== Proteins captured from human K562 leukemia cell lysate by the AS25 ABL1-binding monobody versus a non-binding control monobody ==

Monobodies are small synthetic binding proteins, about 90 residues long, built on a fibronectin type III scaffold. AS25 binds the interface between the SH2 and kinase domains of ABL1. K562 is a chronic myeloid leukemia line that carries the BCR::ABL1 fusion kinase. Biotinylated AS25 or a point mutant of another ABL1 SH2-binding monobody (HA4 Y87A) that cannot bind its target was immobilised on streptavidin beads and incubated with K562 lysate, and the bound proteins were compared.

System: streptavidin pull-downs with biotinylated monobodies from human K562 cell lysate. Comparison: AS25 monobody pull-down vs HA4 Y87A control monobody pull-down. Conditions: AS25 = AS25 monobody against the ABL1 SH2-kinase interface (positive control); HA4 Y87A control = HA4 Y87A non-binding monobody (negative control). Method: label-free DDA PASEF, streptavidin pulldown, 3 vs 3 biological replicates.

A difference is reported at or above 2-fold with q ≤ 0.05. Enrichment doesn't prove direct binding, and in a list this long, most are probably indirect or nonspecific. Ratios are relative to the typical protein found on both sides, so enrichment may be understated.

Of 1398 proteins tested, 225 were enriched.

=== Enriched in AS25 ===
ABL1 (Tyrosine-protein kinase ABL1): 120-fold, 3/3 agree, q=1e-06; DOCK7 (Dedicator of cytokinesis protein 7): 79-fold, 3/3 agree, q=5e-06; TYK2 (Non-receptor tyrosine-protein kinase TYK2): 75-fold, 3/3 agree, q=5e-06; ZKSCAN8 (Zinc finger protein with KRAB and SCAN domains 8): 46-fold, 3/3 agree, q=8e-06; SBF1 (Myotubularin-related protein 5): 43-fold, 3/3 agree, q=0.001; FAM120A (Constitutive coactivator of PPAR-gamma-like protein 1): 42-fold, 3/3 agree, q=1e-05; AURKA (Aurora kinase A): 33-fold, 3/3 agree, q=0.0001; UBR5 (E3 ubiquitin-protein ligase UBR5): 31-fold, 3/3 agree, q=1e-06; HERC2 (E3 ubiquitin-protein ligase HERC2): 31-fold, 3/3 agree, q=4e-06; ZKSCAN1 (Zinc finger protein with KRAB and SCAN domains 1): 27-fold, 3/3 agree, q=8e-06.
LRCH3 (DISP complex protein LRCH3): 26-fold, 3/3 agree, q=7e-06; SUPT5H (Transcription elongation factor SPT5): 25-fold, 3/3 agree, q=8e-06; PKP4 (Plakophilin-4): 24-fold, 3/3 agree, q=2e-05; RECQL4 (ATP-dependent DNA helicase Q4): 23-fold, 3/3 agree, q=5e-06; HIC2 (Hypermethylated in cancer 2 protein): 19-fold, 3/3 agree, q=5e-06; DDX1 (ATP-dependent RNA helicase DDX1): 19-fold, 3/3 agree, q=2e-05; KIF7 (Kinesin-like protein KIF7): 18-fold, 3/3 agree, q=2e-05; ELP3 (Elongator complex protein 3): 18-fold, 3/3 agree, q=1e-05; SEC24B (Protein transport protein Sec24B): 17-fold, 3/3 agree, q=5e-06; PML (Protein PML): 16-fold, 3/3 agree, q=4e-05.
MARK2 (Serine/threonine-protein kinase MARK2): 16-fold, 3/3 agree, q=0.0004; TPX2 (Targeting protein for Xklp2): 16-fold, 3/3 agree, q=2e-06; CSDE1 (Cold shock domain-containing protein E1): 16-fold, 3/3 agree, q=0.002; ZNF318 (Zinc finger protein 318): 15-fold, 3/3 agree, q=2e-05; MYO9B (Unconventional myosin-IXb): 14-fold, 3/3 agree, q=1e-05; PRRC2B (Protein PRRC2B): 14-fold, 3/3 agree, q=2e-05; GRB2 (Growth factor receptor-bound protein 2): 12-fold, 3/3 agree, q=1e-05; TRRAP (Transformation/transcription domain-associated protein): 11-fold, 3/3 agree, q=1e-05; GAB2 (GRB2-associated-binding protein 2): 11-fold, 3/3 agree, q=0.0001; RICTOR (Rapamycin-insensitive companion of mTOR): 11-fold, 3/3 agree, q=1e-05.
POLRMT (DNA-directed RNA polymerase, mitochondrial): 10-fold, 3/3 agree, q=9e-05; KIF14 (Kinesin-like protein KIF14): 10-fold, 3/3 agree, q=9e-05; ZNF609 (Zinc finger protein 609): 10-fold, 3/3 agree, q=0.0001; RTCB (RNA-splicing ligase RtcB homolog): 9.9-fold, 3/3 agree, q=9e-05; DDX52 (Probable ATP-dependent RNA helicase DDX52): 9.7-fold, 3/3 agree, q=2e-05; DOCK8 (Dedicator of cytokinesis protein 8): 9.5-fold, 3/3 agree, q=5e-05; UBR2 (E3 ubiquitin-protein ligase UBR2): 9.5-fold, 3/3 agree, q=2e-05; TRIM59 (Tripartite motif-containing protein 59): 9.4-fold, 3/3 agree, q=0.0001; PRRC2C (Protein PRRC2C): 9.3-fold, 3/3 agree, q=1e-05; ELP1 (Elongator complex protein 1): 9.2-fold, 3/3 agree, q=3e-05.
CCDC8 (Coiled-coil domain-containing protein 8): 8.6-fold, 3/3 agree, q=0.0002; CEP170 (Centrosomal protein of 170 kDa): 7.7-fold, 3/3 agree, q=3e-05; NT5DC2 (5'-nucleotidase domain-containing protein 2): 7.4-fold, 3/3 agree, q=0.001; GIGYF2 (GRB10-interacting GYF protein 2): 7.2-fold, 3/3 agree, q=1e-05; MYO18A (Unconventional myosin-XVIIIa): 6.9-fold, 2/2 agree, q=0.001; SEC24C (Protein transport protein Sec24C): 6.8-fold, 3/3 agree, q=1e-05; SEC16A (Protein transport protein Sec16A): 6.5-fold, 3/3 agree, q=6e-05; RTRAF (RNA transcription, translation and transport factor protein): 6.5-fold, 3/3 agree, q=0.0008; RANBP2 (E3 SUMO-protein ligase RanBP2): 6.4-fold, 3/3 agree, q=2e-05; PHKB (Phosphorylase b kinase regulatory subunit beta): 6.3-fold, 3/3 agree, q=0.0002.
KLC1 (Kinesin light chain 1): 6.1-fold, 3/3 agree, q=1e-05; SEC23B (Protein transport protein Sec23B): 6.1-fold, 3/3 agree, q=0.0003; PLEC (Plectin): 5.8-fold, 3/3 agree, q=0.001; NCOR1 (Nuclear receptor corepressor 1): 5.6-fold, 3/3 agree, q=0.0004; ZNF598 (E3 ubiquitin-protein ligase ZNF598): 5.5-fold, 3/3 agree, q=1e-05; PRC1 (Protein regulator of cytokinesis 1): 5.3-fold, 3/3 agree, q=8e-05; PPP1R12A (Protein phosphatase 1 regulatory subunit 12A): 5.2-fold, 3/3 agree, q=0.01; PRRC2A (Protein PRRC2A): 5.1-fold, 3/3 agree, q=0.001; MCM4 (DNA replication licensing factor MCM4): 5-fold, 3/3 agree, q=0.0005; SMARCAL1 (SWI/SNF-related matrix-associated actin-dependent regulator of chromatin subfamily A-like protein 1): 5-fold, 3/3 agree, q=0.0003.
ERH (Enhancer of rudimentary homolog): 4.8-fold, 3/3 agree, q=2e-05; MED12 (Mediator of RNA polymerase II transcription subunit 12): 4.8-fold, 3/3 agree, q=0.0001; HSD17B4 (Peroxisomal multifunctional enzyme type 2): 4.7-fold, 3/3 agree, q=2e-05; GTSE1 (G2 and S phase-expressed protein 1): 4.7-fold, 3/3 agree, q=0.0005; ZNF281 (Zinc finger protein 281): 4.6-fold, 3/3 agree, q=0.0002; MATR3 (Matrin-3): 4.6-fold, 3/3 agree, q=0.0003; UPF1 (Regulator of nonsense transcripts 1): 4.6-fold, 3/3 agree, q=0.0007; SFPQ (Splicing factor, proline- and glutamine-rich): 4.5-fold, 3/3 agree, q=0.002; ATXN2 (Ataxin-2): 4.5-fold, 3/3 agree, q=0.001; KIF5B (Kinesin-1 heavy chain): 4.3-fold, 3/3 agree, q=0.0001.
DIAPH3 (Protein diaphanous homolog 3): 4.1-fold, 3/3 agree, q=9e-05; USP9X (Ubiquitin carboxyl-terminal hydrolase 9X): 4.1-fold, 3/3 agree, q=0.02; ZNF696 (Zinc finger protein 696): 4-fold, 3/3 agree, q=0.002; GIGYF1 (GRB10-interacting GYF protein 1): 3.9-fold, 3/3 agree, q=0.02; OBSL1 (Obscurin-like protein 1): 3.9-fold, 3/3 agree, q=0.0004; TCF20 (Transcription factor 20): 3.9-fold, 3/3 agree, q=0.04; N4BP2 (NEDD4-binding protein 2): 3.8-fold, 3/3 agree, q=0.007; SHKBP1 (SH3KBP1-binding protein 1): 3.8-fold, 3/3 agree, q=0.006; FXR1 (RNA-binding protein FXR1): 3.7-fold, 3/3 agree, q=0.0002; PLEKHA5 (Pleckstrin homology domain-containing family A member 5): 3.7-fold, 3/3 agree, q=5e-05.
POM121C (Nuclear envelope pore membrane protein POM 121C): 3.7-fold, 3/3 agree, q=0.0002; EXOC3L2 (Exocyst complex component 3-like protein 2): 3.6-fold, 3/3 agree, q=0.001; KRT19 (Keratin, type I cytoskeletal 19): 3.6-fold, 3/3 agree, q=0.0005; RNGTT (mRNA-capping enzyme): 3.5-fold, 3/3 agree, q=0.005; SCRIB (Protein scribble homolog): 3.4-fold, 3/3 agree, q=0.0004; SNX27 (Sorting nexin-27): 3.4-fold, 3/3 agree, q=0.006; PPP1R13L (RelA-associated inhibitor): 3.4-fold, 3/3 agree, q=0.002; MAP4K4 (Mitogen-activated protein kinase kinase kinase kinase 4): 3.4-fold, 3/3 agree, q=0.003; RFC5 (Replication factor C subunit 5): 3.3-fold, 3/3 agree, q=0.002; THRAP3 (Thyroid hormone receptor-associated protein 3): 3.3-fold, 3/3 agree, q=0.0003.
ATAD3B (ATPase family AAA domain-containing protein 3B): 3.3-fold, 3/3 agree, q=0.0001; YME1L1 (ATP-dependent zinc metalloprotease YME1L1): 3.2-fold, 3/3 agree, q=0.007; ARHGEF2 (Rho guanine nucleotide exchange factor 2): 3.2-fold, 3/3 agree, q=0.001; PLEKHA7 (Pleckstrin homology domain-containing family A member 7): 3.2-fold, 3/3 agree, q=0.02; PPIL2 (RING-type E3 ubiquitin-protein ligase PPIL2): 3.2-fold, 3/3 agree, q=9e-05; ATAD3A (ATPase family AAA domain-containing protein 3A): 3.2-fold, 3/3 agree, q=0.0002; PABPC4 (Polyadenylate-binding protein 4): 3.2-fold, 3/3 agree, q=0.004; GTF2H2 (General transcription factor IIH subunit 2): 3.1-fold, 3/3 agree, q=0.01; MYCBP2 (E3 ubiquitin-protein ligase MYCBP2): 3.1-fold, 3/3 agree, q=0.0007; PKP2 (Plakophilin-2): 3-fold, 3/3 agree, q=0.0006.
SPRYD3 (SPRY domain-containing protein 3): 3-fold, 3/3 agree, q=0.002; CDK1 (Cyclin-dependent kinase 1): 2.9-fold, 3/3 agree, q=0.007; RUVBL1 (RuvB-like 1): 2.9-fold, 3/3 agree, q=0.0008; KHDRBS1 (KH domain-containing, RNA-binding, signal transduction-associated protein 1): 2.9-fold, 3/3 agree, q=0.001; UBR4 (E3 ubiquitin-protein ligase UBR4): 2.9-fold, 3/3 agree, q=0.0009; ABL2 (Tyrosine-protein kinase ABL2): 2.8-fold, 3/3 agree, q=0.008; GTF2H1 (General transcription factor IIH subunit 1): 2.8-fold, 3/3 agree, q=0.002; BCLAF1 (Bcl-2-associated transcription factor 1): 2.8-fold, 3/3 agree, q=0.002; TRIM14 (Tripartite motif-containing protein 14): 2.7-fold, 3/3 agree, q=0.003; DHX9 (ATP-dependent RNA helicase A): 2.7-fold, 3/3 agree, q=0.02.
FAM83A (Protein FAM83A): 2.7-fold, 3/3 agree, q=0.03; TBC1D4 (TBC1 domain family member 4): 2.7-fold, 3/3 agree, q=0.0004; VWA8 (von Willebrand factor A domain-containing protein 8): 2.7-fold, 3/3 agree, q=0.01; PKN3 (Serine/threonine-protein kinase N3): 2.7-fold, 3/3 agree, q=0.001; SLC25A13 (Electrogenic aspartate/glutamate antiporter SLC25A13, mitochondrial): 2.6-fold, 3/3 agree, q=0.008; DHX40 (Probable ATP-dependent RNA helicase DHX40): 2.6-fold, 3/3 agree, q=0.005; COPA (Coatomer subunit alpha): 2.5-fold, 3/3 agree, q=0.0003; PDZD11 (PDZ domain-containing protein 11): 2.5-fold, 3/3 agree, q=0.003; CSNK1A1 (Casein kinase I isoform alpha): 2.5-fold, 3/3 agree, q=0.005; MTO1 (5-taurinomethyluridine-[tRNA] synthase subunit MTO1, mitochondrial): 2.5-fold, 3/3 agree, q=0.01.
G3BP2 (Ras GTPase-activating protein-binding protein 2): 2.5-fold, 3/3 agree, q=0.008; ERCC3 (General transcription and DNA repair factor IIH helicase/translocase subunit XPB): 2.5-fold, 3/3 agree, q=0.003; POLR2C (DNA-directed RNA polymerase II subunit RPB3): 2.5-fold, 3/3 agree, q=0.006; CAD (Multifunctional protein CAD): 2.5-fold, 3/3 agree, q=0.0009; ILF3 (Interleukin enhancer-binding factor 3): 2.4-fold, 3/3 agree, q=0.02; CDC20 (Cell division cycle protein 20 homolog): 2.4-fold, 3/3 agree, q=0.01; RCN2 (Reticulocalbin-2): 2.4-fold, 3/3 agree, q=0.003; DUSP11 (RNA/RNP complex-1-interacting phosphatase): 2.4-fold, 3/3 agree, q=0.04; MOV10 (Helicase MOV-10): 2.4-fold, 3/3 agree, q=0.02; MTFR1L (Mitochondrial fission regulator 1-like): 2.4-fold, 3/3 agree, q=0.008.
SLX9 (Ribosome biogenesis protein SLX9 homolog): 2.3-fold, 3/3 agree, q=0.002; EMD (Emerin): 2.3-fold, 3/3 agree, q=0.001; NHSL3 (NHS-like protein 3): 2.2-fold, 3/3 agree, q=0.004; GTF2H3 (General transcription factor IIH subunit 3): 2.2-fold, 3/3 agree, q=0.008; ARHGAP6 (Rho GTPase-activating protein 6): 2.2-fold, 3/3 agree, q=0.004; GPBP1L1 (Vasculin-like protein 1): 2.2-fold, 3/3 agree, q=0.03; ZNF638 (Zinc finger protein 638): 2.2-fold, 3/3 agree, q=0.005; DDB1 (DNA damage-binding protein 1): 2.2-fold, 3/3 agree, q=0.002; SAMD1 (Sterile alpha motif domain-containing protein 1): 2.2-fold, 3/3 agree, q=0.002; DDX5 (Probable ATP-dependent RNA helicase DDX5): 2.2-fold, 3/3 agree, q=0.002.
VIM (Vimentin): 2.1-fold, 3/3 agree, q=0.006; GMPPA (Mannose-1-phosphate guanylyltransferase regulatory subunit alpha): 2.1-fold, 3/3 agree, q=0.001; IGF2BP3 (Insulin-like growth factor 2 mRNA-binding protein 3): 2.1-fold, 3/3 agree, q=0.007; PUM1 (Pumilio homolog 1): 2.1-fold, 3/3 agree, q=0.003; PABPC1/PABPC3 (Polyadenylate-binding protein 1): 2.1-fold, 3/3 agree, q=0.01; IGF2BP1 (Insulin-like growth factor 2 mRNA-binding protein 1): 2.1-fold, 3/3 agree, q=0.006; XRN2 (5'-3' exoribonuclease 2): 2.1-fold, 3/3 agree, q=0.004; SKP1 (S-phase kinase-associated protein 1): 2.1-fold, 3/3 agree, q=0.008; HNRNPUL1 (Heterogeneous nuclear ribonucleoprotein U-like protein 1): 2.1-fold, 3/3 agree, q=0.04; RUVBL2 (RuvB-like 2): 2-fold, 3/3 agree, q=0.007.
HDAC2 (Histone deacetylase 2): 2-fold, 3/3 agree, q=0.003; NONO (Non-POU domain-containing octamer-binding protein): 2-fold, 3/3 agree, q=0.004; RAE1 (mRNA export factor RAE1): 2-fold, 3/3 agree, q=0.003.

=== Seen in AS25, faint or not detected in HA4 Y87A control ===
RPA2 (Replication protein A 32 kDa subunit): 3/3 replicates; INPPL1 (Phosphatidylinositol 3,4,5-trisphosphate 5-phosphatase 2): 3/3 replicates; AP2A1 (AP-2 complex subunit alpha-1): 3/3 replicates; SHC1 (SHC-transforming protein 1): 3/3 replicates; RPA3 (Replication protein A 14 kDa subunit): 3/3 replicates; AP2M1 (AP-2 complex subunit mu): 3/3 replicates; WDCP (WD repeat and coiled-coil-containing protein): 3/3 replicates; FAM98A (Protein FAM98A): 3/3 replicates; AP2S1 (AP-2 complex subunit sigma): 3/3 replicates; DEPDC1B (DEP domain-containing protein 1B): 3/3 replicates; AP2B1 (AP-2 complex subunit beta): 3/3 replicates; BCKDK (Branched-chain alpha-ketoacid dehydrogenase kinase): 3/3 replicates; CHPF2 (Chondroitin sulfate glucuronyltransferase): 3/3 replicates; AP2A2 (AP-2 complex subunit alpha-2): 3/3 replicates; IQSEC1 (IQ motif and SEC7 domain-containing protein 1): 3/3 replicates; ETV6 (Transcription factor ETV6): 3/3 replicates; NET1 (Neuroepithelial cell-transforming gene 1 protein): 3/3 replicates; CDC42EP1 (Cdc42 effector protein 1): 3/3 replicates; PHKG2 (Phosphorylase b kinase gamma catalytic chain, liver/testis isoform): 3/3 replicates.
MRPL4 (Large ribosomal subunit protein uL4m): 3/3 replicates; HMGCL (Hydroxymethylglutaryl-CoA lyase, mitochondrial): 3/3 replicates; CCDC6 (Coiled-coil domain-containing protein 6): 3/3 replicates; Q9UF83 (Uncharacterized protein DKFZp434B061): 3/3 replicates; ZNF521 (Zinc finger protein 521): 3/3 replicates; SNX8 (Sorting nexin-8): 3/3 replicates; CBFA2T3 (Protein CBFA2T3): 3/3 replicates; ZNF213 (Zinc finger protein 213): 3/3 replicates; BMP2K (BMP-2-inducible protein kinase): 3/3 replicates; ANP32A (Acidic leucine-rich nuclear phosphoprotein 32 family member A): 3/3 replicates; KCTD3 (BTB/POZ domain-containing protein KCTD3): 3/3 replicates; SMTN (Smoothelin): 3/3 replicates; GRAMD1A (Protein Aster-A): 3/3 replicates; LUZP1 (Leucine zipper protein 1): 3/3 replicates; ZNF444 (Zinc finger protein 444): 3/3 replicates; ZNF3 (Zinc finger protein 3): 3/3 replicates; PHKA1 (Phosphorylase b kinase regulatory subunit alpha, skeletal muscle isoform): 3/3 replicates; PROSER2 (Proline and serine-rich protein 2): 3/3 replicates; CDC42BPA (Serine/threonine-protein kinase MRCK alpha): 3/3 replicates.
LENG8 (Leukocyte receptor cluster member 8): 3/3 replicates; AAK1 (AP2-associated protein kinase 1): 3/3 replicates; CAMK2G/CAMK2B (Calcium/calmodulin-dependent protein kinase type II subunit gamma): 3/3 replicates; PEX6 (Peroxisomal ATPase PEX6): 3/3 replicates; SAV1 (Protein salvador homolog 1): 3/3 replicates; ZNF629 (Zinc finger protein 629): 3/3 replicates; NEURL4 (Neuralized-like protein 4): 3/3 replicates; MTMR1 (Phosphatidylinositol-3-phosphate phosphatase MTMR1): 3/3 replicates; MAPKAP1 (Target of rapamycin complex 2 subunit MAPKAP1): 3/3 replicates; GTF3C3 (General transcription factor 3C polypeptide 3): 3/3 replicates; WDR62 (WD repeat-containing protein 62): 3/3 replicates; TEDC2 (Tubulin epsilon and delta complex protein 2): 3/3 replicates; ERBIN (Erbin): 3/3 replicates; CHTF18 (Chromosome transmission fidelity protein 18 homolog): 3/3 replicates; CUL7 (Cullin-7): 3/3 replicates; OCRL (Inositol polyphosphate 5-phosphatase OCRL): 3/3 replicates; CSNK1D (Casein kinase I isoform delta): 3/3 replicates; CIT (Citron Rho-interacting kinase): 3/3 replicates; CHSY1 (Chondroitin sulfate synthase 1): 3/3 replicates.
TRAPPC9 (Trafficking protein particle complex subunit 9): 3/3 replicates; GNB2 (Guanine nucleotide-binding protein G(I)/G(S)/G(T) subunit beta-2): 3/3 replicates; ZNF316 (Zinc finger protein 316): 3/3 replicates; TRIM27 (Zinc finger protein RFP): 3/3 replicates; KIF23 (Kinesin-like protein KIF23): 3/3 replicates; SMC1A (Structural maintenance of chromosomes protein 1A): 3/3 replicates; SH2B1 (SH2B adapter protein 1): 3/3 replicates; FMR1 (Fragile X messenger ribonucleoprotein 1): 3/3 replicates; SAFB2 (Scaffold attachment factor B2): 3/3 replicates; RACGAP1 (Rac GTPase-activating protein 1): 3/3 replicates; CMTR1 (Cap-specific mRNA (nucleoside-2'-O-)-methyltransferase 1): 3/3 replicates; RCC1L (RCC1-like G exchanging factor-like protein): 3/3 replicates; TDRD3 (Tudor domain-containing protein 3): 3/3 replicates; CLEC16A (Protein CLEC16A): 3/3 replicates; MEAF6 (Chromatin modification-related protein MEAF6): 3/3 replicates.

ABL1 leads the enriched proteins. It is accompanied by adaptors of the BCR::ABL1 signalling complex, including GRB2, GAB2, SHC1 and the inositol phosphatase INPPL1 (SHIP2). All four AP-2 clathrin adaptor subunits were detected only with AS25, which suggests that the bait captures whole complexes rather than single binding partners.